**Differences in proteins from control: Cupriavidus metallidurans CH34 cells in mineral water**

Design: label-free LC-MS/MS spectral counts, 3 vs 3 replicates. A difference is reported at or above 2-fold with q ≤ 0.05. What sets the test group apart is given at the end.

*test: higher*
* pilJ (Type IV pilus transmembrane protein PilJ) [Q1LQL8]	70-fold
* oxc (Thiamine pyrophosphate enzyme-like TPP binding region) [Q1LF51]	16-fold
* rutE (Putative NADH dehydrogenase/NAD(P)H nitroreductase Rmet_1009) [Q1LPN1]	12-fold
* thiC (Phosphomethylpyrimidine synthase) [Q1LS28]	9.7-fold
* Rmet_0802 (Putative ABC-type transporter glycine betaine/L-proline transporter, ATPase subunit, ATPase component: QAT family) [Q1LQ88]	7.6-fold
* Rmet_3153 (ABC-type branched-chain amino acid transport system, periplasmic component) [Q1LIK1]	6.6-fold
* Rmet_0372 (Import inner membrane translocase, subunit Tim44) [Q1LRG8]	5.9-fold
* Rmet_3896 (Thiamine pyrophosphate(TPP)-requiring enzyme) [Q1LGG2]	5.5-fold
* ggt (Glutathione hydrolase proenzyme) [Q1LPS0]	4.8-fold
* Rmet_5004 (Antibiotic biosynthesis monooxygenase) [Q1LDB0]	4.6-fold
* rnk (Regulator of nucleoside diphosphate kinase) [Q1LHP9]	4.4-fold
* Rmet_5989 (Cytochrome c, mono-and diheme variants) [Q1LAH8]	3.9-fold
* pilH (Type IV pilus response regulator PilH) [Q1LQM0]	3.8-fold
* ispG (4-hydroxy-3-methylbut-2-en-1-yl diphosphate synthase (flavodoxin)) [Q1LLJ1]	3.3-fold
* Rmet_5788 (DSBA oxidoreductase) [Q1LB29]	3.2-fold
* rpoX (Sigma 54 modulation protein, ribosome-associated) [Q1LRN8]	3.1-fold
* pilA (Type IV pilus structural subunit PilA) [Q1LQJ3]	2.7-fold
* gpmA (2,3-bisphosphoglycerate-dependent phosphoglycerate mutase) [Q1LRT9]	2.6-fold
* Rmet_5280 (Uncharacterized protein) [Q1LCI7]	2.6-fold
* phoB (Phosphate regulon transcriptional regulatory protein PhoB) [Q1LLB7]	2.5-fold
* Rmet_2547 (2OG-FeII_Oxy_3 domain-containing protein) [Q1LKA2]	2.4-fold
* pstS (Phosphate-binding protein PstS) [Q1LLB2]	2.3-fold
* metE (5-methyltetrahydropteroyltriglutamate--homocysteine methyltransferase) [Q1LEK0]	2.3-fold
* phnD (Phosphonate/organophosphate ester transporter subunit periplasmic binding component of ABC superfamily) [Q1LQB6]	2.3-fold

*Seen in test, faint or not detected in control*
* phaZ1 (Intracellular poly(3-hydroxybutyrate) depolymerase) [Q1LPM3]	3/3 replicates
* Rmet_5877 (Putative branched-chain amino acid ABC transporter, periplasmic component) [Q1LAU0]	3/3 replicates
* Rmet_4727 (Methyl-accepting chemotaxis sensory transducer) [Q1LE37]	3/3 replicates
* yhgF (Putative RNA-binding transcription accessory protein) [Q1LP08]	3/3 replicates
* Rmet_0801 (Putative glycine betaine/carnitine/choline ABC transporter, permease component: QAT family) [Q1LQ89]	3/3 replicates

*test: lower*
* glnG (DNA-binding transcriptional regulator NtrC) [Q1LLN8]	18-fold
* pdhA (Pyruvate dehydrogenase E1 component subunit alpha) [Q1LFS5]	17-fold
* acpA (Putative acid phosphatase protein) [Q1LDV5]	17-fold
* Rmet_3207 (Aldehyde dehydrogenase (NAD(+))) [Q1LIE7]	14-fold
* Rmet_3424 (Cytochrome c551/c552 h16_A3570) [Q1LHT0]	12-fold
* Rmet_0871 (Methyltranfer_dom domain-containing protein) [Q1LQ19]	12-fold
* mmfD (Secreted protein (Tn6048)) [Q1LDD4]	11-fold
* patR (Transcriptional regulatory protein with helix-turn-helix motif, Fis-type (Belongs to CMGI-2)) [Q1LNT6]	11-fold
* glnK (Nitrogen regulatory protein PII-2) [Q1LRV0]	11-fold
* Rmet_5438 (AMP-dependent synthetase and ligase) [Q1LC29]	11-fold
* fdhB (Formate dehydrogenase iron-sulfur subunit) [Q1LJP3]	10-fold
* soxZ (Sulfur oxidation protein (SoxZ)) [Q1LHT2]	10-fold
* nit (Nitrilase) [Q1LPP8]	9.8-fold
* Rmet_5768 (AMP-dependent synthetase and ligase putative o-succinylbenzoate-CoA ligase) [Q1LB49]	9.8-fold
* pdhB (Putative oxidoreductase (Puryvate dehydrogenase E1 component, beta subunit)) [Q1LFS6]	9.3-fold
* Rmet_5743 (AMP-dependent synthetase and ligase, putative acetate-CoA ligase) [Q1LB74]	9.3-fold
* Rmet_4738 (Putative mannose-6-phosphate isomerase (With a Cupin 2, conserved barrel)) [Q1LE26]	8.8-fold
* Rmet_0690 (Putative amino-acid-binding periplasmic abc transporter protein) [Q1LQK0]	8.6-fold
* pldB (Lysophospholipase) [Q1LHI2]	8.5-fold
* fdhA (Formate dehydrogenase alpha subunit (Fe4S4 domain)) [Q1LJP2]	8.5-fold
* rseA (Anti-sigma factor, negative regulator of sigma24 activity) [Q1LKM5]	8.3-fold
* glpK (Glycerol kinase) [Q1LL59]	8.3-fold
* Rmet_3513 (ABC-type transporter, periplasmic component) [Q1LHJ1]	8.1-fold
* acxB (Acetone carboxylase alpha subunit (Or Hydantoinase B/oxoprolinase)) [Q1LFV3]	7.7-fold
* psd (Phosphatidylserine decarboxylase proenzyme) [Q1LFU3]	7.7-fold
* acxC (Acetone carboxylase gamma subunit) [Q1LFV2]	7.6-fold
* def (Peptide deformylase) [Q1LHD9]	7.6-fold
* Rmet_4194 (Amino acid processing enzyme (Aldolase or racemase)) [Q1LFL5]	7.6-fold
* Rmet_0267 (SURF1-like protein) [Q1LRS3]	7.4-fold
* dmpC (2-hydroxymuconic semialdehyde dehydrogenase (HMSD)(Protein belongs to CMGI-2)) [Q1LNS1]	7.4-fold
* Rmet_5012 (Cupin_2 domain-containing protein) [Q1LDA2]	7.3-fold
* Rmet_0980 (Lipoprotein transmembrane) [Q1LPR0]	6.9-fold
* Rmet_0147 (Peptidase family M48) [Q1LS43]	6.7-fold
* Rmet_3056 (Exoribonuclease II (RNB)-family protein) [Q1LIU8]	6.3-fold
* Rmet_0610 (Acyl-CoA synthetase (AMP-forming)/AMP-acid ligase II) [Q1LQT0]	5.9-fold
* Rmet_0218 (ABC-type transporter, periplasmic component: HAAT family) [Q1LRX2]	5.6-fold
* porG (Pyruvate-flavodoxin oxidoreductase) [Q1LHV8]	5-fold
* betA2 (Choline dehydrogenase, a flavoprotein) [Q1LHI3]	5-fold
* Rmet_0890 (Adenine deaminase) [Q1LQ00]	4.8-fold
* Rmet_1222 (Enoyl-CoA hydratase/isomerase) [Q1LP18]	4.5-fold
* Rmet_4638 (Putative Glycosyl hydrolase, BNR repeat protein) [Q1LEC6]	4.3-fold
* Rmet_2373 (Uncharacterized protein) [Q1LKS6]	4.3-fold
* icmF (Fused isobutyryl-CoA mutase) [Q1LRY0]	4.2-fold
* Rmet_4782 (Putative aldo/keto reductase, oxydireductase) [Q1LDY2]	4.1-fold
* Rmet_1061 (Acyl-CoA synthetase) [Q1LPH9]	4-fold
* Rmet_1047 (CP_ATPgrasp_1 domain-containing protein) [Q1LPJ3]	4-fold
* acxA (Acetone carboxylase beta subunit) [Q1LFV4]	3.9-fold
* upp (Uracil phosphoribosyltransferase) [Q1LEJ4]	3.9-fold
* ydiU (Protein nucleotidyltransferase YdiU) [Q1LM83]	3.8-fold
* Rmet_1183 (Conserved hypothetical signal peptide protein) [Q1LP57]	3.5-fold
* coxL (Putative carbon-monoxide dehydrogenase, large subunt) [Q1LRH6]	3.5-fold
* gdhB (Glutamate dehydrogenase) [Q1LP59]	3.5-fold
* lysA2 (Diaminopimelate decarboxylase) [Q1LI78]	3.4-fold
* Rmet_3487 (Tetratricopeptide repeat protein) [Q1LHL7]	3.4-fold
* dppA (Periplasmic dipeptide transport protein (ABC-type dipeptide transport system, periplasmic component)) [Q1LIJ6]	3.2-fold
* Rmet_3974 (Putative diguanylate cyclase/phosphodiesterase) [Q1LG84]	3.1-fold
* tctC (Periplasmic tricarboxylate binding receptor (TctC)) [Q1LHF5]	3.1-fold
* Rmet_5405 (DUF2092 domain-containing protein) [Q1LC62]	3.1-fold
* rseB (Anti-sigma factor, negative regulator of sigma24 activity) [Q1LKM6]	3-fold
* putA (Bifunctional protein PutA) [Q1LHL5]	3-fold
* nagZ (Beta-hexosaminidase) [Q1LKN6]	2.8-fold
* Rmet_0137 (Copper chaperone PCu(A)C) [Q1LS53]	2.8-fold
* Rmet_1696 (DUF2950 domain-containing protein) [Q1LMP9]	2.8-fold
* ivd1 (Isovaleryl-CoA dehydrogenase) [Q1LS87]	2.7-fold
* gyaR (Glyoxylate reductase) [Q1LHC6]	2.7-fold
* Rmet_0385 (Acyl-CoA dehydrogenase) [Q1LRF5]	2.5-fold
* nadE (Glutamine-dependent NAD(+) synthetase) [Q1LQL0]	2.5-fold
* aldB (Aldehyde dehydrogenase 2 (ACDH-II)) [Q1LCY9]	2.5-fold
* Rmet_0084 (Predicted hydrolase or acyltransferase (Alpha/beta hydrolase superfamily)) [Q1LSA6]	2.4-fold
* accB (Acetyl/propionyl-CoA carboxylase,carboxyltransferase subunit) [Q1LQT1]	2.4-fold
* ubiH (2-octaprenyl-6-methoxyphenol hydroxylase, FAD/NAD(P)-binding protein) [Q1LRB0]	2.3-fold
* Rmet_0462 (Permease of the Major Facilitator Superfamily) [Q1LR78]	2.3-fold
* Rmet_3579 (EF-hand domain-containing protein) [Q1LHC5]	2.3-fold
* Rmet_4988 (Lipoprotein) [Q1LDC6]	2.3-fold
* glnA (Glutamine synthetase) [Q1LLN5]	2.1-fold
* yceI (Polyprenyl-pyrophosphate binding protein) [Q1LJ50]	2.1-fold
* glnE (Bifunctional glutamine synthetase adenylyltransferase/adenylyl-removing enzyme) [Q1LPP6]	2.1-fold
* uvrA2 (Excinuclease ABC, A subunit (UvrA family protein)) [Q1LEL2]	2.1-fold
* Rmet_0367 (Putative Fe-S oxidoreductase FAD/FMN-containing dehydrogenase oxidoreductase protein) [Q1LRH3]	2-fold

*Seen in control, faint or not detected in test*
* Rmet_0952 (ABC-type transporter with twin-arginine translocation pathway signal, periplasmic component: HAAT family) [Q1LPT8]	3/3 replicates
* Rmet_0392 (ABC-type nitrate/sulfonate/bicarbonate transport system, periplasmic component: TauT family) [Q1LRE8]	3/3 replicates
* Rmet_4584 (Amino acid ABC transporter permease) [Q1LEI0]	3/3 replicates
* gst1 (Glutathione S-transferase) [Q1LJV3]	3/3 replicates
* paaK (Phenylacetate--CoA ligase) [Q1LRX0]	3/3 replicates
* Rmet_2016 (Uncharacterized protein) [Q1LLT1]	3/3 replicates
* Rmet_5352 (Uncharacterized protein) [Q1LCB5]	3/3 replicates
* Rmet_1707 (PPK2 domain-containing protein) [Q1LMN8]	3/3 replicates
* livF9 (ABC transporter, ATP-binding subunit) [Q1LPT4]	3/3 replicates
* Rmet_0214 (Long-chain-fatty-acid--CoA ligase (Long-chain acyl-CoA synthetase)) [Q1LRX6]	3/3 replicates
* bzdA (Benzoate-CoA ligase family) [Q1LP16]	3/3 replicates
* Rmet_4572 (Putative GTP cyclohydrolase II) [Q1LEJ2]	3/3 replicates
* Rmet_5219 (Ysc84 domain-containing protein) [Q1LCP8]	3/3 replicates
* amtB (Ammonium transporter) [Q1LRU9]	3/3 replicates
* Rmet_4613 (Acyl-CoA dehydrogenase-like protein) [Q1LEF1]	3/3 replicates
* cynS (Cyanate hydratase) [Q1LAV3]	3/3 replicates
* Rmet_0239 (Uncharacterized protein) [Q1LRV1]	3/3 replicates
* Rmet_2248 (Uncharacterized protein) [Q1LL49]	3/3 replicates
* livG9 (ABC-type transporter, ATP-binding protein (LivG-like)) [Q1LPT5]	3/3 replicates
* Rmet_1225 (Alpha/beta hydrolase fold protein) [Q1LP15]	3/3 replicates
* aidB (Isovaleryl CoA dehydrogenase) [Q1LS29]	3/3 replicates
* livG8 (Leucine/isoleucine/valine transporter subunit, ATP-binding component of ABC superfamily) [Q1LRX5]	3/3 replicates
* Rmet_0431 (Uncharacterized protein) [Q1LRA9]	3/3 replicates

What differed: copper (24 h) vs untreated. Cupriavidus metallidurans CH34 is a model bacterium for heavy-metal resistance. When held in mineral water with low levels of copper ions, it enters a viable-but-nonculturable state, remaining alive but unable to form colonies, and later regains culturability without outside help. This comparison contrasts whole-cell proteomes of copper-exposed and untreated cells after 24 hours in mineral water.

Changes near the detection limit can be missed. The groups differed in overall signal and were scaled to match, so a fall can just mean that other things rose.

The type IV pilus protein PilJ rises very strongly with copper, together with PilA and the response regulator PilH. The polyhydroxybutyrate depolymerase PhaZ1 was detected only in copper-treated cells, while both pyruvate dehydrogenase E1 subunits fall sharply, linking copper exposure to mobilisation of stored carbon and reduced pyruvate oxidation. The nitrogen regulators NtrC (GlnG) and GlnK are lower with copper.